**mrpl10, Large ribosomal subunit protein uL15m in Neurospora crassa [Q7SB98]**

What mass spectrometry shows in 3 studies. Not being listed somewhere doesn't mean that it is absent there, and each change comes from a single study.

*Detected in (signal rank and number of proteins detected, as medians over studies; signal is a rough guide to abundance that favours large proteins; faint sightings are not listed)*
cultured cells: #830 of 3200 (2 studies, 590 to 1100)
mycelium: #1400 of 3600 (1 study)
conidia: #2000 of 3600 (1 study)